## Proteome of primary human bladder urothelial cells 24 hours after BK polyomavirus infection (1 to 375 of 7519)

BK polyomavirus is a small double-stranded DNA virus that persists in the urinary tract and can cause disease in kidney transplant recipients. Primary human bladder urothelial cells were infected with the Dunlop strain at a multiplicity of 5 infectious units per cell and harvested 24 hours later, early in the roughly three-day replication cycle. Whole-cell lysates were quantified by tandem mass tag labelling with MS3 readout.

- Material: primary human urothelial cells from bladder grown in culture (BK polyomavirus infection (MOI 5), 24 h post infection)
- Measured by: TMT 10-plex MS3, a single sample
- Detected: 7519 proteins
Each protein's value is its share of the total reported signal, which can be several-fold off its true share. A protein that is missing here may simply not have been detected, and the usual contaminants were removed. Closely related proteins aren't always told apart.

AHNAK (Neuroblast differentiation-associated protein AHNAK): 0.89%; PLEC (Plectin): 0.76%; MYH9 (Myosin-9): 0.5%; FLNB (Filamin-B): 0.46%; FLNA (Filamin-A): 0.36%; EEF2 (Elongation factor 2): 0.32%; EEF1A1 (Elongation factor 1-alpha 1): 0.31%; ACTA2 (Actin, aortic smooth muscle): 0.29%; ENO1 (Alpha-enolase): 0.27%; HSP90AA1 (Heat shock protein HSP 90-alpha): 0.26%; HSPA5 (Endoplasmic reticulum chaperone BiP): 0.26%; DYNC1H1 (Cytoplasmic dynein 1 heavy chain 1): 0.25%; PKM (Pyruvate kinase PKM): 0.25%; ANXA1 (Annexin A1): 0.24%.
SPTAN1 (Spectrin alpha chain, non-erythrocytic 1): 0.23%; SFN (14-3-3 protein sigma): 0.23%; EPPK1 (Epiplakin): 0.22%; GAPDH (Glyceraldehyde-3-phosphate dehydrogenase): 0.22%; PGK1 (Phosphoglycerate kinase 1): 0.22%; HSPD1 (60 kDa heat shock protein, mitochondrial): 0.22%; SPTBN1 (Spectrin beta chain, non-erythrocytic 1): 0.22%; HSP90B1 (Endoplasmin): 0.2%; CALR (Calreticulin): 0.19%; HSPA8 (Heat shock cognate 71 kDa protein): 0.18%; MAP4 (Microtubule-associated protein 4): 0.18%; ACTN1 (Alpha-actinin-1): 0.17%; TAGLN2 (Transgelin-2): 0.17%; TUBA1C (Tubulin alpha-1C chain): 0.17%.
FASN (Fatty acid synthase): 0.17%; HNRNPM (Heterogeneous nuclear ribonucleoprotein M): 0.17%; EPRS1 (Bifunctional glutamate/proline--tRNA ligase): 0.16%; VCL (Vinculin): 0.16%; MACF1 (Microtubule-actin cross-linking factor 1, isoforms 1/2/3/5): 0.16%; TLN1 (Talin-1): 0.16%; TUBB3 (Tubulin beta-3 chain): 0.15%; IQGAP1 (Ras GTPase-activating-like protein IQGAP1): 0.15%; PA2G4 (Proliferation-associated protein 2G4): 0.15%; EIF3A (Eukaryotic translation initiation factor 3 subunit A): 0.15%; PRKDC (DNA-dependent protein kinase catalytic subunit): 0.14%; VCP (Transitional endoplasmic reticulum ATPase): 0.14%; CCT8 (T-complex protein 1 subunit theta): 0.14%; ALDOA (Fructose-bisphosphate aldolase A): 0.14%.
FABP5 (Fatty acid-binding protein 5): 0.14%; MYH10 (Myosin-10): 0.14%; HSP90AB1 (Heat shock protein HSP 90-beta): 0.14%; EZR (Ezrin): 0.13%; PLS3 (Plastin-3): 0.13%; LMNA (Prelamin-A/C): 0.13%; CCT2 (T-complex protein 1 subunit beta): 0.13%; P4HB (Protein disulfide-isomerase): 0.13%; RANBP2 (E3 SUMO-protein ligase RanBP2): 0.13%; DST (Dystonin): 0.13%; CAST (Calpastatin): 0.13%; CLTC (Clathrin heavy chain 1): 0.13%; LDHA (L-lactate dehydrogenase A chain): 0.13%; PDIA4 (Protein disulfide-isomerase A4): 0.12%.
ATP2A2 (Sarcoplasmic/endoplasmic reticulum calcium ATPase 2): 0.12%; YWHAE (14-3-3 protein epsilon): 0.12%; THBS1 (Thrombospondin-1): 0.12%; HSPA4 (Heat shock 70 kDa protein 4): 0.12%; EEF1A2 (Elongation factor 1-alpha 2): 0.12%; HSPA9 (Stress-70 protein, mitochondrial): 0.12%; GSTP1 (Glutathione S-transferase P): 0.12%; PSMD1 (26S proteasome non-ATPase regulatory subunit 1): 0.12%; CCT5 (T-complex protein 1 subunit epsilon): 0.12%; PYGL (Glycogen phosphorylase, liver form): 0.12%; PPL (Periplakin): 0.12%; PDIA3 (Protein disulfide-isomerase A3): 0.11%; ACTN4 (Alpha-actinin-4): 0.11%; LIMA1 (LIM domain and actin-binding protein 1): 0.11%.
POTEE (POTE ankyrin domain family member E): 0.11%; CCT6A (T-complex protein 1 subunit zeta): 0.11%; SERPINB5 (Serpin B5): 0.11%; TPR (Nucleoprotein TPR): 0.11%; EIF4G1 (Eukaryotic translation initiation factor 4 gamma 1): 0.11%; LRPPRC (Leucine-rich PPR motif-containing protein, mitochondrial): 0.11%; ACLY (ATP-citrate synthase): 0.11%; HSPB1 (Heat shock protein beta-1): 0.11%; STIP1 (Stress-induced-phosphoprotein 1): 0.1%; NPM1 (Nucleophosmin): 0.1%; FKBP4 (Peptidyl-prolyl cis-trans isomerase FKBP4): 0.1%; PFN1 (Profilin-1): 0.1%; AARS1 (Alanine--tRNA ligase, cytoplasmic): 0.1%; GCN1 (Stalled ribosome sensor GCN1): 0.1%.
LAMC2 (Laminin subunit gamma-2): 0.099%; PYGB (Glycogen phosphorylase, brain form): 0.099%; RPL5 (Large ribosomal subunit protein uL18): 0.098%; CCT3 (T-complex protein 1 subunit gamma): 0.098%; ALDH1A3 (Retinaldehyde dehydrogenase 3): 0.097%; LAMA3 (Laminin subunit alpha-3): 0.097%; AHNAK2 (Protein AHNAK2): 0.097%; CKAP5 (Cytoskeleton-associated protein 5): 0.097%; CAP1 (Adenylyl cyclase-associated protein 1): 0.096%; HDLBP (Vigilin): 0.096%; ILF3 (Interleukin enhancer-binding factor 3): 0.096%; COPA (Coatomer subunit alpha): 0.096%; TUBB4B (Tubulin beta-4B chain): 0.095%; HNRNPA1 (Heterogeneous nuclear ribonucleoprotein A1): 0.095%.
HIST1H2BN (Histone H2B type 1-N): 0.095%; S100A11 (Protein S100-A11): 0.093%; TKT (Transketolase): 0.093%; MSN (Moesin): 0.092%; CFL1 (Cofilin-1): 0.092%; SEPTIN9 (Septin-9): 0.092%; ATP5F1A (ATP synthase F(1) complex subunit alpha, mitochondrial): 0.091%; H4C1 (Histone H4): 0.09%; VIM (Vimentin): 0.089%; CCT7 (T-complex protein 1 subunit eta): 0.089%; PPIA (Peptidyl-prolyl cis-trans isomerase A): 0.089%; NCL (Nucleolin): 0.089%; TPI1 (Triosephosphate isomerase): 0.088%; NME1-NME2 (Nucleoside diphosphate kinase): 0.088%.
CCT4 (T-complex protein 1 subunit delta): 0.088%; GOLGB1 (Golgin subfamily B member 1): 0.088%; CANX (Calnexin): 0.087%; TRIM29 (Tripartite motif-containing protein 29): 0.087%; FABP4 (Fatty acid-binding protein, adipocyte): 0.087%; FSCN1 (Fascin): 0.086%; LAMB3 (Laminin subunit beta-3): 0.086%; RPL3 (Large ribosomal subunit protein uL3): 0.086%; YWHAZ (14-3-3 protein zeta/delta): 0.085%; KTN1 (Kinectin): 0.084%; CALD1 (Caldesmon): 0.084%; PFKP (ATP-dependent 6-phosphofructokinase, platelet type): 0.083%; GPI (Glucose-6-phosphate isomerase): 0.083%; MYO1B (Unconventional myosin-Ib): 0.082%.
IARS1 (Isoleucine--tRNA ligase, cytoplasmic): 0.082%; NAA15 (N-alpha-acetyltransferase 15, NatA auxiliary subunit): 0.082%; IDH1 (Isocitrate dehydrogenase [NADP] cytoplasmic): 0.081%; UBA6 (Ubiquitin-like modifier-activating enzyme 6): 0.08%; TPT1 (Translationally-controlled tumor protein): 0.08%; RPS3 (Small ribosomal subunit protein uS3): 0.08%; SFPQ (Splicing factor, proline- and glutamine-rich): 0.079%; SLK (STE20-like serine/threonine-protein kinase): 0.079%; EEA1 (Early endosome antigen 1): 0.079%; LDHB (L-lactate dehydrogenase B chain): 0.079%; UBR4 (E3 ubiquitin-protein ligase UBR4): 0.078%; HUWE1 (E3 ubiquitin-protein ligase HUWE1): 0.078%; PRPF8 (Pre-mRNA-processing-splicing factor 8): 0.078%; S100A6 (Protein S100-A6): 0.078%.
LARS1 (Leucine--tRNA ligase, cytoplasmic): 0.077%; HYOU1 (Hypoxia up-regulated protein 1): 0.077%; RPS2 (Small ribosomal subunit protein uS5): 0.077%; ACTB (Actin, cytoplasmic 1): 0.076%; ATP5F1B (ATP synthase F(1) complex subunit beta, mitochondrial): 0.076%; PRRC2C (Protein PRRC2C): 0.076%; PABPC4 (Polyadenylate-binding protein 4): 0.076%; XRCC5 (X-ray repair cross-complementing protein 5): 0.076%; ATIC (Bifunctional purine biosynthesis protein ATIC): 0.076%; GOLGA4 (Golgin subfamily A member 4): 0.075%; HNRNPA2B1 (Heterogeneous nuclear ribonucleoproteins A2/B1): 0.075%; PGAM1 (Phosphoglycerate mutase 1): 0.075%; TARS1 (Threonine--tRNA ligase 1, cytoplasmic): 0.074%; ITGB4 (Integrin beta-4): 0.074%.
RPS3A (Small ribosomal subunit protein eS1): 0.074%; HADHA (Trifunctional enzyme subunit alpha, mitochondrial): 0.073%; PCNA (Proliferating cell nuclear antigen): 0.073%; EIF5B (Eukaryotic translation initiation factor 5B): 0.072%; UBA1 (Ubiquitin-like modifier-activating enzyme 1): 0.072%; HNRNPU (Heterogeneous nuclear ribonucleoprotein U): 0.072%; GARS1 (Glycine--tRNA ligase): 0.072%; RARS1 (Arginine--tRNA ligase, cytoplasmic): 0.072%; EVPL (Envoplakin): 0.072%; DHX9 (ATP-dependent RNA helicase A): 0.072%; TUBA1B (Tubulin alpha-1B chain): 0.072%; IMMT (MICOS complex subunit MIC60): 0.072%; RRBP1 (Ribosome-binding protein 1): 0.072%; XRCC6 (X-ray repair cross-complementing protein 6): 0.071%.
ANXA2 (Annexin A2): 0.071%; DCTN1 (Dynactin subunit 1): 0.069%; MATR3 (Matrin-3): 0.069%; GART (Trifunctional purine biosynthetic protein adenosine-3): 0.069%; PRDX1 (Peroxiredoxin-1): 0.068%; TES (Testin): 0.068%; RPL4 (Large ribosomal subunit protein uL4): 0.068%; COPB2 (Coatomer subunit beta'): 0.068%; PSMD2 (26S proteasome non-ATPase regulatory subunit 2): 0.067%; FLII (Protein flightless-1 homolog): 0.067%; PDCD6IP (Programmed cell death 6-interacting protein): 0.067%; PSMD14 (26S proteasome non-ATPase regulatory subunit 14): 0.066%; CRYBG1 (Beta/gamma crystallin domain-containing protein 1): 0.066%; TNKS1BP1 (182 kDa tankyrase-1-binding protein): 0.066%.
HNRNPL (Heterogeneous nuclear ribonucleoprotein L): 0.065%; MDH2 (Malate dehydrogenase, mitochondrial): 0.065%; PSMC3 (26S proteasome regulatory subunit 6A): 0.065%; ASNS (Asparagine synthetase [glutamine-hydrolyzing]): 0.065%; SND1 (Staphylococcal nuclease domain-containing protein 1): 0.065%; NUMA1 (Nuclear mitotic apparatus protein 1): 0.065%; CTNND1 (Catenin delta-1): 0.065%; NONO (Non-POU domain-containing octamer-binding protein): 0.064%; COPB1 (Coatomer subunit beta): 0.064%; HNRNPK (Heterogeneous nuclear ribonucleoprotein K): 0.064%; GSPT1 (Eukaryotic peptide chain release factor GTP-binding subunit ERF3A): 0.064%; TPM1 (Tropomyosin alpha-1 chain): 0.063%; CAND1 (Cullin-associated NEDD8-dissociated protein 1): 0.063%; AHCY (Adenosylhomocysteinase): 0.063%.
TRIM28 (Transcription intermediary factor 1-beta): 0.063%; CAD (Multifunctional protein CAD): 0.062%; PHGDH (D-3-phosphoglycerate dehydrogenase): 0.062%; SMC1A (Structural maintenance of chromosomes protein 1A): 0.062%; LUZP1 (Leucine zipper protein 1): 0.062%; VARS1 (Valine--tRNA ligase): 0.061%; TCP1 (T-complex protein 1 subunit alpha): 0.061%; SARS (Serine--tRNA ligase, cytoplasmic): 0.061%; MKI67 (Proliferation marker protein Ki-67): 0.061%; USP7 (Ubiquitin carboxyl-terminal hydrolase 7): 0.06%; TJP1 (Tight junction protein ZO-1): 0.06%; MYBBP1A (Myb-binding protein 1A): 0.06%; AK2 (Adenylate kinase 2, mitochondrial): 0.06%; CSDE1 (Cold shock domain-containing protein E1): 0.06%.
PDLIM1 (PDZ and LIM domain protein 1): 0.059%; SLC3A2 (Amino acid transporter heavy chain SLC3A2): 0.059%; CHD4 (Chromodomain-helicase-DNA-binding protein 4): 0.059%; IFI16 (Gamma-interferon-inducible protein 16): 0.059%; NOP56 (Nucleolar protein 56): 0.059%; SYNE2 (Nesprin-2): 0.059%; H3C1 (Histone H3.1): 0.058%; SNRNP200 (U5 small nuclear ribonucleoprotein 200 kDa helicase): 0.058%; EIF4A1 (Eukaryotic initiation factor 4A-I): 0.058%; RPS27A (Ubiquitin-ribosomal protein eS31 fusion protein): 0.058%; SYNCRIP (Heterogeneous nuclear ribonucleoprotein Q): 0.058%; USP9X (Ubiquitin carboxyl-terminal hydrolase 9X): 0.057%; IGF2R (Cation-independent mannose-6-phosphate receptor): 0.057%; ACO2 (Aconitate hydratase, mitochondrial): 0.057%.
RPL8 (Large ribosomal subunit protein uL2): 0.057%; HADHB (Trifunctional enzyme subunit beta, mitochondrial): 0.057%; PKP3 (Plakophilin-3): 0.057%; ATP1A1 (Sodium/potassium-transporting ATPase subunit alpha-1): 0.057%; EIF2S2 (Eukaryotic translation initiation factor 2 subunit 2): 0.056%; TAGLN (Transgelin): 0.056%; EEF1D (Elongation factor 1-delta): 0.056%; EIF4G2 (Eukaryotic translation initiation factor 4 gamma 2): 0.056%; FAT1 (Protocadherin Fat 1): 0.056%; CAPNS1 (Calpain small subunit 1): 0.056%; EIF3B (Eukaryotic translation initiation factor 3 subunit B): 0.055%; COPG1 (Coatomer subunit gamma-1): 0.055%; GMPS (GMP synthase [glutamine-hydrolyzing]): 0.055%; HSPH1 (Heat shock protein 105 kDa): 0.055%.
TJP2 (Tight junction protein 2): 0.055%; PSMD12 (26S proteasome non-ATPase regulatory subunit 12): 0.055%; GLRX3 (Glutaredoxin-3): 0.055%; NPEPPS (Puromycin-sensitive aminopeptidase): 0.054%; PDHA1 (Pyruvate dehydrogenase E1 component subunit alpha, somatic form, mitochondrial): 0.054%; YWHAQ (14-3-3 protein theta): 0.054%; DHX15 (ATP-dependent RNA helicase DHX15): 0.054%; PSMC5 (26S proteasome regulatory subunit 8): 0.054%; PAFAH1B1 (Platelet-activating factor acetylhydrolase IB subunit beta): 0.054%; TUBB6 (Tubulin beta-6 chain): 0.053%; PSMC1 (26S proteasome regulatory subunit 4): 0.053%; EIF3D (Eukaryotic translation initiation factor 3 subunit D): 0.053%; DARS1 (Aspartate--tRNA ligase, cytoplasmic): 0.053%; ATP5F1C (ATP synthase F(1) complex subunit gamma, mitochondrial): 0.053%.
MDH1 (Malate dehydrogenase, cytoplasmic): 0.053%; YARS1 (Tyrosine--tRNA ligase, cytoplasmic): 0.053%; COL17A1 (Collagen alpha-1(XVII) chain): 0.053%; SF3B1 (Splicing factor 3B subunit 1): 0.052%; MVP (Major vault protein): 0.052%; TPM3 (Tropomyosin alpha-3 chain): 0.052%; TMED2 (Transmembrane emp24 domain-containing protein 2): 0.052%; RPS19 (Small ribosomal subunit protein eS19): 0.052%; GSN (Gelsolin): 0.052%; CAPN1 (Calpain-1 catalytic subunit): 0.052%; TUFM (Elongation factor Tu, mitochondrial): 0.052%; GOLGA3 (Golgin subfamily A member 3): 0.052%; UTP14A (U3 small nucleolar RNA-associated protein 14 homolog A): 0.052%; PREP (Prolyl endopeptidase): 0.051%.
PSAT1 (Phosphoserine aminotransferase): 0.051%; MTHFD1 (C-1-tetrahydrofolate synthase, cytoplasmic): 0.051%; EIF4B (Eukaryotic translation initiation factor 4B): 0.051%; CTNNA1 (Catenin alpha-1): 0.051%; KIF5B (Kinesin-1 heavy chain): 0.051%; RPL30 (Large ribosomal subunit protein eL30): 0.051%; SSB (Lupus La protein): 0.051%; RAD50 (DNA repair protein RAD50): 0.051%; GLOD4 (Glyoxalase domain-containing protein 4): 0.051%; PPP2R1A (Serine/threonine-protein phosphatase 2A 65 kDa regulatory subunit A alpha isoform): 0.051%; ANXA3 (Annexin A3): 0.051%; RTCB (RNA-splicing ligase RtcB homolog): 0.051%; ANXA5 (Annexin A5): 0.051%; RPS10 (Small ribosomal subunit protein eS10): 0.05%.
NOLC1 (Nucleolar and coiled-body phosphoprotein 1): 0.05%; NASP (Nuclear autoantigenic sperm protein): 0.05%; EPHA2 (Ephrin type-A receptor 2): 0.05%; ANXA8L1 (Annexin A8-like protein 1): 0.05%; RUVBL2 (RuvB-like 2): 0.05%; IPO5 (Importin-5): 0.05%; RPS4X (Small ribosomal subunit protein eS4, X isoform): 0.05%; HNRNPA3 (Heterogeneous nuclear ribonucleoprotein A3): 0.05%; XPO1 (Exportin-1): 0.05%; PDLIM5 (PDZ and LIM domain protein 5): 0.05%; SMC4 (Structural maintenance of chromosomes protein 4): 0.05%; ESYT1 (Extended synaptotagmin-1): 0.05%; HNRNPUL2 (Heterogeneous nuclear ribonucleoprotein U-like protein 2): 0.05%; CD44 (CD44 antigen): 0.05%.
POLR1A (DNA-directed RNA polymerase I subunit RPA1): 0.05%; OLA1 (Obg-like ATPase 1): 0.049%; ACACA (Acetyl-CoA carboxylase 1): 0.049%; TCERG1 (Transcription elongation regulator 1): 0.049%; PCK2 (Phosphoenolpyruvate carboxykinase [GTP], mitochondrial): 0.049%; CSE1L (Exportin-2): 0.049%; CNN2 (Calponin-2): 0.049%; RPL14 (Large ribosomal subunit protein eL14): 0.049%; DLD (Dihydrolipoyl dehydrogenase, mitochondrial): 0.049%; FAM83B (Protein FAM83B): 0.049%; PDCD11 (Protein RRP5 homolog): 0.049%; CORO1C (Coronin-1C): 0.049%; CLIC1 (Chloride intracellular channel protein 1): 0.049%; RPL10 (Large ribosomal subunit protein uL16): 0.048%.
RPL10A (Large ribosomal subunit protein uL1): 0.048%; ENO3 (Beta-enolase): 0.048%; NQO1 (NAD(P)H dehydrogenase [quinone] 1): 0.048%; DDX3X (ATP-dependent RNA helicase DDX3X): 0.048%; CAPN2 (Calpain-2 catalytic subunit): 0.048%; KPNB1 (Importin subunit beta-1): 0.048%; NDRG1 (Protein NDRG1): 0.048%; WDR1 (WD repeat-containing protein 1): 0.048%; PARP1 (Poly [ADP-ribose] polymerase 1): 0.048%; MYL12A (Myosin regulatory light chain 12A): 0.048%; VDAC1 (Non-selective voltage-gated ion channel VDAC1): 0.047%; SERBP1 (SERPINE1 mRNA-binding protein 1): 0.047%; RPS17 (Small ribosomal subunit protein eS17): 0.047%; S100A2 (Protein S100-A2): 0.047%.
ASCC3 (Activating signal cointegrator 1 complex subunit 3): 0.047%; TWF1 (Twinfilin-1): 0.047%; TRIM25 (E3 ubiquitin/ISG15 ligase TRIM25): 0.047%; SRP72 (Signal recognition particle subunit SRP72): 0.047%; DNM1L (Dynamin-1-like protein): 0.047%; ECPAS (Proteasome adapter and scaffold protein ECM29): 0.047%; ITGB1 (Integrin beta-1): 0.047%; EGFR (Epidermal growth factor receptor): 0.046%; UPF1 (Regulator of nonsense transcripts 1): 0.046%; FLNC (Filamin-C): 0.046%; NACA (Nascent polypeptide-associated complex subunit alpha, muscle-specific form): 0.046%; DGKA (Diacylglycerol kinase alpha): 0.046%; ROCK1 (Rho-associated protein kinase 1): 0.046%; RPL13 (Large ribosomal subunit protein eL13): 0.046%.
AP3B1 (AP-3 complex subunit beta-1): 0.046%; HNRNPC (Heterogeneous nuclear ribonucleoproteins C1/C2): 0.046%; PGK2 (Phosphoglycerate kinase 2): 0.046%; BCAP31 (B-cell receptor-associated protein 31): 0.046%; DDX46 (Probable ATP-dependent RNA helicase DDX46): 0.046%; FKBP5 (Peptidyl-prolyl cis-trans isomerase FKBP5): 0.046%; TARDBP (TAR DNA-binding protein 43): 0.046%; ARCN1 (Coatomer subunit delta): 0.046%; RPL18A (Large ribosomal subunit protein eL20): 0.046%; CTNNB1 (Catenin beta-1): 0.046%; CNOT1 (CCR4-NOT transcription complex subunit 1): 0.046%; SRRM2 (Serine/arginine repetitive matrix protein 2): 0.046%; LRRFIP1 (Leucine-rich repeat flightless-interacting protein 1): 0.046%; UGGT1 (UDP-glucose:glycoprotein glucosyltransferase 1): 0.046%.
RPL34 (Large ribosomal subunit protein eL34): 0.046%; EEF1G (Elongation factor 1-gamma): 0.045%; SF3B2 (Splicing factor 3B subunit 2): 0.045%; RPL13A (60S ribosomal protein L13a): 0.045%; PABPC1 (Polyadenylate-binding protein 1): 0.045%; AKAP12 (A-kinase anchor protein 12): 0.045%; SMCHD1 (Structural maintenance of chromosomes flexible hinge domain-containing protein 1): 0.045%; RPS9 (Small ribosomal subunit protein uS4): 0.045%; HNRNPR (Heterogeneous nuclear ribonucleoprotein R): 0.045%; CNDP2 (Cytosolic non-specific dipeptidase): 0.045%; LAD1 (Ladinin-1): 0.045%; SAE1 (SUMO-activating enzyme subunit 1): 0.045%; CKAP4 (Cytoskeleton-associated protein 4): 0.045%; EIF3C (Eukaryotic translation initiation factor 3 subunit C): 0.045%.
PGM1 (Phosphoglucomutase-1): 0.044%; TOP1 (DNA topoisomerase 1): 0.044%; SERPINB1 (Leukocyte elastase inhibitor): 0.044%; HMGCS1 (Hydroxymethylglutaryl-CoA synthase, cytoplasmic): 0.044%; GFPT1 (Glutamine--fructose-6-phosphate aminotransferase [isomerizing] 1): 0.044%; RPS11 (Small ribosomal subunit protein uS17): 0.044%; TRIP11 (Thyroid receptor-interacting protein 11): 0.044%; OGA (Protein O-GlcNAcase): 0.044%; HSD17B4 (Peroxisomal multifunctional enzyme type 2): 0.044%; RPL7A (Large ribosomal subunit protein eL8): 0.044%; SAFB (Scaffold attachment factor B1): 0.044%.

The ranking is led by cytoskeletal scaffolds (AHNAK, plectin, myosin-9, filamins), translation elongation factors, glycolytic enzymes and chaperones. Epithelial markers such as SFN, epiplakin and annexin A1 are prominent. Viral proteins are not detected among the top-ranked entries at this early time point.